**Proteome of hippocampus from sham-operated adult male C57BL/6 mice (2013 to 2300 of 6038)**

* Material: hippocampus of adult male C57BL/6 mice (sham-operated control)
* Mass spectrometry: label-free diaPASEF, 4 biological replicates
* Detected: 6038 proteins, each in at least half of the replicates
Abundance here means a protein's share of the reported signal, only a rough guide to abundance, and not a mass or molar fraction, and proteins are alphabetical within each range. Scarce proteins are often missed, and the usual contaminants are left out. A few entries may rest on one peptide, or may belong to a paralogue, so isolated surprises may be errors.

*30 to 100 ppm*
* Abcb10, ATP-binding cassette sub-family B member 10, mitochondrial
* Abhd14b, Putative protein-lysine deacylase ABHD14B
* Abhd6, Monoacylglycerol lipase ABHD6
* Acan, Aggrecan core protein
* Acox3, Peroxisomal acyl-coenzyme A oxidase 3
* Acsl1, Long-chain-fatty-acid--CoA ligase 1
* Adgrl1, Adhesion G protein-coupled receptor L1
* Adgrl3, Adhesion G protein-coupled receptor L3
* Agpat3, 1-acyl-sn-glycerol-3-phosphate acyltransferase gamma
* Ak2, Adenylate kinase 2, mitochondrial
* Akap5, A-kinase anchor protein 5
* Akr1b7, Aldo-keto reductase family 1 member B7
* Aldh1a1, Aldehyde dehydrogenase 1A1
* Amer2, APC membrane recruitment protein 2
* Apex1, DNA repair nuclease/redox regulator APEX1
* Api5, Apoptosis inhibitor 5
* Appl2, DCC-interacting protein 13-beta
* Arfgef3, Brefeldin A-inhibited guanine nucleotide-exchange protein 3
* Arhgap39, Rho GTPase-activating protein 39
* Arhgap44, Rho GTPase-activating protein 44
* Arl15, ADP-ribosylation factor-like protein 15
* Arl2, ADP-ribosylation factor-like protein 2
* Arl6ip5, PRA1 family protein 3
* Asap2, Arf-GAP with SH3 domain, ANK repeat and PH domain-containing protein 2
* Atcay, Caytaxin
* Atg3, Ubiquitin-like-conjugating enzyme ATG3
* Atp5pf, ATP synthase peripheral stalk subunit F6, mitochondrial
* Babam1, BRISC and BRCA1-A complex member 1
* Bcl2l13, Bcl-2-like protein 13
* Bcr, Breakpoint cluster region protein
* Blvrb, Flavin reductase (NADPH)
* Bola1, BolA-like protein 1
* Bri3bp, BRI3-binding protein
* Btbd17, BTB/POZ domain-containing protein 17
* Btbd8, BTB/POZ domain-containing protein 8
* Bzw1, eIF5-mimic protein 2
* C3, Complement C3
* Cab39l, Calcium-binding protein 39-like
* Calu, Calumenin
* Camkk2, Calcium/calmodulin-dependent protein kinase kinase 2
* Capn5, Calpain-5
* Caprin1, Caprin-1
* Cars1, Cysteine--tRNA ligase, cytoplasmic
* Cat, Catalase
* Ccar2, Cell cycle and apoptosis regulator protein 2
* Ccdc6, Coiled-coil domain-containing protein 6
* Cdh4, Cadherin-4
* Cdv3, Protein CDV3
* Celf1, CUGBP Elav-like family member 1
* Cherp, Calcium homeostasis endoplasmic reticulum protein
* Cit, Citron Rho-interacting kinase
* Clasp1, CLIP-associating protein 1
* Cnn3, Calponin-3
* Cnnm4, Metal transporter CNNM4
* Cntn2, Contactin-2
* Copb1, Coatomer subunit beta
* Copg1, Coatomer subunit gamma-1
* Copg2, Coatomer subunit gamma-2
* Coro2a, Coronin-2A
* Coro7, Coronin-7
* Cox4i2, Cytochrome c oxidase subunit 4 isoform 2, mitochondrial
* Cox7b, Cytochrome c oxidase subunit 7B, mitochondrial
* Crip1, Cysteine-rich protein 1
* Csnk1d, Casein kinase I isoform delta
* Cstb, Cystatin-B
* Ctnna1, Catenin alpha-1
* Cul1, Cullin-1
* Dad1, Dolichyl-diphosphooligosaccharide--protein glycosyltransferase subunit DAD1
* Dcps, m7GpppX diphosphatase
* Dgkz, Diacylglycerol kinase zeta
* Dhrs4, Dehydrogenase/reductase SDR family member 4
* Dhx15, ATP-dependent RNA helicase DHX15
* Dlgap2, Disks large-associated protein 2
* Dmac2l, ATP synthase subunit s, mitochondrial
* Dnajb4, DnaJ homolog subfamily B member 4
* Dock9, Dedicator of cytokinesis protein 9
* Dusp3, Dual specificity protein phosphatase 3
* Eci1, Enoyl-CoA delta isomerase 1, mitochondrial
* Efr3b, Protein EFR3 homolog B
* Ehd2, EH domain-containing protein 2
* Eif1ax, Eukaryotic translation initiation factor 1A, X-chromosomal
* Elavl3, ELAV-like protein 3
* Elavl4, ELAV-like protein 4
* Entpd2, Ectonucleoside triphosphate diphosphohydrolase 2
* Ephb1, Ephrin type-B receptor 1
* Epm2aip1, EPM2A-interacting protein 1
* Ergic1, Endoplasmic reticulum-Golgi intermediate compartment protein 1
* Eri3, ERI1 exoribonuclease 3
* Eva1a, Protein eva-1 homolog A
* Exoc6b, Exocyst complex component 6B
* Fahd1, Oxaloacetate tautomerase FAHD1, mitochondrial
* Fam114a2, Protein FAM114A2
* FAM120A, Constitutive coactivator of PPAR-gamma-like protein 1
* Fam177a1, Protein FAM177A1
* Fam210a, Protein FAM210A
* Fam98b, Protein FAM98B
* Fbxo45, F-box/SPRY domain-containing protein 1
* Fdps, Farnesyl pyrophosphate synthase
* Fermt2, Fermitin family homolog 2
* Fkbp5, Peptidyl-prolyl cis-trans isomerase FKBP5
* Fkbp8, Peptidyl-prolyl cis-trans isomerase FKBP8
* Fn3k, Fructosamine-3-kinase
* Fn3krp, Ketosamine-3-kinase
* Fsd1, Fibronectin type III and SPRY domain-containing protein 1
* Fundc2, FUN14 domain-containing protein 2
* Gadd45gip1, Large ribosomal subunit protein mL64
* Gapvd1, GTPase-activating protein and VPS9 domain-containing protein 1
* Ggct, Gamma-glutamylcyclotransferase
* Gorasp2, Golgi reassembly-stacking protein 2
* Gpr37, Prosaposin receptor GPR37
* Grin2a, Glutamate receptor ionotropic, NMDA 2A
* Gstk1, Glutathione S-transferase kappa 1
* Hap1, Huntingtin-associated protein 1
* Hapln2, Hyaluronan and proteoglycan link protein 2
* Hcn4, Potassium/sodium hyperpolarization-activated cyclic nucleotide-gated channel 4
* Hip1r, Huntingtin-interacting protein 1-related protein
* Hmgb2, High mobility group protein B2
* Hmgn2, Non-histone chromosomal protein HMG-17
* Hspg2, Basement membrane-specific heparan sulfate proteoglycan core protein
* Huwe1, E3 ubiquitin-protein ligase HUWE1
* Ide, Insulin-degrading enzyme
* Impdh2, Inosine-5'-monophosphate dehydrogenase 2
* Iqce, IQ domain-containing protein E
* Iqgap2, Ras GTPase-activating-like protein IQGAP2
* Itm2b, Integral membrane protein 2B
* Itm2c, Integral membrane protein 2C
* Kars1, Lysine--tRNA ligase
* Kiaa1549, UPF0606 protein KIAA1549
* Kif21b, Kinesin-like protein KIF21B
* L2hgdh, L-2-hydroxyglutarate dehydrogenase, mitochondrial
* Lactb, Serine beta-lactamase-like protein LACTB, mitochondrial
* Lamc1, Laminin subunit gamma-1
* Lgals1, Galectin-1
* Limd2, LIM domain-containing protein 2
* Lin7b, Protein lin-7 homolog B
* Lman2, Vesicular integral-membrane protein VIP36
* Lsm12, Protein LSM12
* Lypla1, Acyl-protein thioesterase 1
* Lypla2, Acyl-protein thioesterase 2
* Lysmd2, LysM and putative peptidoglycan-binding domain-containing protein 2
* Lzic, Protein LZIC
* Magoh, Protein mago nashi homolog
* Man2a2, Alpha-mannosidase 2x
* Map2k6, Dual specificity mitogen-activated protein kinase kinase 6
* Mapk10, Mitogen-activated protein kinase 10
* Mark1, Serine/threonine-protein kinase MARK1
* Mark3, MAP/microtubule affinity-regulating kinase 3
* Mccc2, Methylcrotonoyl-CoA carboxylase beta chain, mitochondrial
* Mdp1, Magnesium-dependent phosphatase 1
* Mecr, Enoyl-[acyl-carrier-protein] reductase, mitochondrial
* Mesd, LRP chaperone MESD
* Micu3, Calcium uptake protein 3, mitochondrial
* Mmut, Methylmalonyl-CoA mutase, mitochondrial
* Mpc2, Mitochondrial pyruvate carrier 2
* Mpp3, MAGUK p55 subfamily member 3
* Mri1, Methylthioribose-1-phosphate isomerase
* Mtfr1l, Mitochondrial fission regulator 1-like
* Mtnd5, NADH-ubiquinone oxidoreductase chain 5
* Mtss2, Protein MTSS 2
* Mydgf, Myeloid-derived growth factor
* Myo6, Unconventional myosin-VI
* Nagk, N-acetyl-D-glucosamine kinase
* Nap1l5, Nucleosome assembly protein 1-like 5
* Nav1, Neuron navigator 1
* Ndufb2, NADH dehydrogenase [ubiquinone] 1 beta subcomplex subunit 2, mitochondrial
* Necab1, N-terminal EF-hand calcium-binding protein 1
* Nedd4, E3 ubiquitin-protein ligase NEDD4
* Nedd4l, E3 ubiquitin-protein ligase NEDD4-like
* Nf1, Neurofibromin
* Nipal3, NIPA-like protein 3
* Nisch, Nischarin
* Nit2, Omega-amidase NIT2
* Nomo1, BOS complex subunit NOMO1
* Nono, Non-POU domain-containing octamer-binding protein
* Nptxr, Neuronal pentraxin receptor
* Nrxn2, Neurexin-2
* Nudt21, Cleavage and polyadenylation specificity factor subunit 5
* Nudt4, Diphosphoinositol polyphosphate phosphohydrolase 2
* Nup93, Nuclear pore complex protein Nup93
* Ocrl, Inositol polyphosphate 5-phosphatase OCRL
* Ogfrl1, Opioid growth factor receptor-like protein 1
* Oxsr1, Serine/threonine-protein kinase OSR1
* Pcyox1l, Prenylcysteine oxidase 1-like
* Pdcd5, Programmed cell death protein 5
* Pfdn6, Prefoldin subunit 6
* Pfkfb2, 6-phosphofructo-2-kinase/fructose-2,6-bisphosphatase 2
* Pgam5, Serine/threonine-protein phosphatase PGAM5, mitochondrial
* Plaa, Phospholipase A-2-activating protein
* Plch2, 1-phosphatidylinositol 4,5-bisphosphate phosphodiesterase eta-2
* Pmpca, Mitochondrial-processing peptidase subunit alpha
* Ppif, Peptidyl-prolyl cis-trans isomerase F, mitochondrial
* Ppp1r12a, Protein phosphatase 1 regulatory subunit 12A
* Ppp1r1b, Protein phosphatase 1 regulatory subunit 1B
* Ppp2r5a, Serine/threonine-protein phosphatase 2A 56 kDa regulatory subunit alpha isoform
* Ppt1, Palmitoyl-protein thioesterase 1
* Prepl, Prolyl endopeptidase-like
* Prrc2a, Protein PRRC2A
* Prrt3, Proline-rich transmembrane protein 3
* Prune1, Exopolyphosphatase PRUNE1
* Psmb3, Proteasome subunit beta type-3
* Ptgds, Prostaglandin-H2 D-isomerase
* Puf60, Poly(U)-binding-splicing factor PUF60
* Rab39b, Ras-related protein Rab-39B
* Rab3gap1, Rab3 GTPase-activating protein catalytic subunit
* Rab3gap2, Rab3 GTPase-activating protein non-catalytic subunit
* Rabif, Guanine nucleotide exchange factor MSS4
* Ralyl, RNA-binding Raly-like protein
* Rap1b, Ras-related protein Rap-1b
* Rap1gap2, Rap1 GTPase-activating protein 2
* Rasgrf1, Ras-specific guanine nucleotide-releasing factor 1
* Rbm17, Splicing factor 45
* Rbx1, E3 ubiquitin-protein ligase RBX1
* Reep2, Receptor expression-enhancing protein 2
* Ric8b, Chaperone Ric-8B
* Rnf213, E3 ubiquitin-protein ligase RNF213
* Rpl29, Large ribosomal subunit protein eL29
* Rpl35a, Large ribosomal subunit protein eL33
* Rpl37a, Large ribosomal subunit protein eL43
* Rplp1, Large ribosomal subunit protein P1
* Rplp2, Large ribosomal subunit protein P2
* Rps15, Small ribosomal subunit protein uS19
* Rtn4rl1, Reticulon-4 receptor-like 1
* RTRAF, RNA transcription, translation and transport factor protein
* Safb, Scaffold attachment factor B1
* Scamp3, Secretory carrier-associated membrane protein 3
* Scp2, Sterol carrier protein 2
* Sdhd, Succinate dehydrogenase [ubiquinone] cytochrome b small subunit, mitochondrial
* Sec22b, Vesicle-trafficking protein SEC22b
* Sec61g, Protein transport protein Sec61 subunit gamma
* Selenom, Selenoprotein M
* Serpinb1b, Leukocyte elastase inhibitor B
* Sez6l, Seizure 6-like protein
* Sez6l2, Seizure 6-like protein 2
* Sf3a3, Splicing factor 3A subunit 3
* Sf3b3, Splicing factor 3B subunit 3
* Sgta, Small glutamine-rich tetratricopeptide repeat-containing protein alpha
* Sgtb, Small glutamine-rich tetratricopeptide repeat-containing protein beta
* Shmt2, Serine hydroxymethyltransferase, mitochondrial
* Shtn1, Shootin-1
* Skt, Sickle tail protein
* Slc24a4, Sodium/potassium/calcium exchanger 4
* Slc25a51, Mitochondrial nicotinamide adenine dinucleotide transporter SLC25A51
* Slc41a3, Solute carrier family 41 member 3
* Slc44a2, Choline transporter-like protein 2
* Slc6a9, Sodium- and chloride-dependent glycine transporter 1
* Smarcc1, SWI/SNF complex subunit SMARCC1
* Smc1a, Structural maintenance of chromosomes protein 1A
* Snrpa, U1 small nuclear ribonucleoprotein A
* Snu13, NHP2-like protein 1
* Snx4, Sorting nexin-4
* Snx6, Sorting nexin-6
* Spcs2, Signal peptidase complex subunit 2
* Sptb, Spectrin beta chain, erythrocytic
* Srgap1, SLIT-ROBO Rho GTPase-activating protein 1
* Srpk2, SRSF protein kinase 2
* Srprb, Signal recognition particle receptor subunit beta
* Stmn3, Stathmin-3
* Strip1, Striatin-interacting protein 1
* Syt3, Synaptotagmin-3
* Tars3, Threonine--tRNA ligase 2, cytoplasmic
* Tec, Tyrosine-protein kinase Tec
* Tfam, Transcription factor A, mitochondrial
* Thnsl1, Threonine synthase-like 1
* Tial1, Nucleolysin TIAR
* Tln2, Talin-2
* Tmem109, Voltage-gated monoatomic cation channel TMEM109
* Tnc, Tenascin
* Tnks1bp1, 182 kDa tankyrase-1-binding protein
* Tnpo1, Transportin-1
* Tp53rkb, EKC/KEOPS complex subunit Tp53rkb
* Trappc5, Trafficking protein particle complex subunit 5
* Trappc9, Trafficking protein particle complex subunit 9
* Trim3, Tripartite motif-containing protein 3
* Trnt1, CCA tRNA nucleotidyltransferase 1, mitochondrial
* Ttll12, Tubulin--tyrosine ligase-like protein 12
* Ttr, Transthyretin
* U2surp, U2 snRNP-associated SURP motif-containing protein
* Uba2, SUMO-activating enzyme subunit 2
* Ube2e3, Ubiquitin-conjugating enzyme E2 E3
* Ube3a, Ubiquitin-protein ligase E3A
* Ubl4a, Ubiquitin-like protein 4A
* Vps4a, Vacuolar protein sorting-associated protein 4A
* Vps4b, Vacuolar protein sorting-associated protein 4B
* Vps53, Vacuolar protein sorting-associated protein 53 homolog
* Vti1b, Vesicle transport through interaction with t-SNAREs homolog 1B
* Vwa5a, von Willebrand factor A domain-containing protein 5A
* Wasl, Actin nucleation-promoting factor WASL
* Zpr1, Zinc finger protein ZPR1